**TG 12:0_32:1**

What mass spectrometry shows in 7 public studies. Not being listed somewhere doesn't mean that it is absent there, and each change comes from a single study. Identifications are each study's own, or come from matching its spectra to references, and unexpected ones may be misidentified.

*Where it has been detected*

blood plasma (Homo sapiens) [3 studies]
blood serum (Homo sapiens) [1 study]
MCF-7 cells (Homo sapiens) [1 study]
T-47D cells (Homo sapiens) [1 study]
A549 cells (Homo sapiens) [1 study]
bone marrow-derived macrophages (Mus musculus) [1 study]

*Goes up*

TLR7 ligand (48 h) vs untreated — bone marrow-derived macrophages from male C57BL/6J mice — quantified only in TLR7 (n=4)
TLR9 ligand (48 h) vs untreated — bone marrow-derived macrophages from male C57BL/6J mice — quantified only in TLR9 (n=4)
TLR4 ligand (48 h) vs no ligand, both preloaded with acetylated LDL — bone marrow-derived macrophages from male C57BL/6J mice — quantified only in TLR4 + AcLDL (n=4)
TLR7 ligand (48 h) vs no ligand, both preloaded with acetylated LDL — bone marrow-derived macrophages from male C57BL/6J mice — quantified only in TLR7 + AcLDL (n=4)
TLR2 ligand (24 h) vs untreated — bone marrow-derived macrophages differentiated in culture from C57BL/6J mice — 1.7× (n=4)
TLR7 ligand (24 h) vs untreated — bone marrow-derived macrophages differentiated in culture from C57BL/6J mice — 1.8× (n=4)
TLR9 ligand (24 h) vs untreated — bone marrow-derived macrophages differentiated in culture from C57BL/6J mice — 2.4× (n=4)
TLR2 ligand (48 h) vs untreated — bone marrow-derived macrophages differentiated in culture from C57BL/6J mice — 3.3× (n=4); this study has 4 more such comparisons
giredestrant (1 nM, 7 days) vs DMSO — human MCF-7 breast cancer cells — 1.5× (n=4)
giredestrant plus palbociclib (7 days) vs DMSO — human MCF-7 breast cancer cells — 1.9× (n=4)

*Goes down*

giredestrant (1 nM, 7 days) vs DMSO — human T-47D breast cancer cells — 1.9× (n=4)
palbociclib (200 nM, 7 days) vs DMSO — human T-47D breast cancer cells — 1.8× (n=4)
giredestrant plus palbociclib (7 days) vs DMSO — human T-47D breast cancer cells — 2.9× (n=4)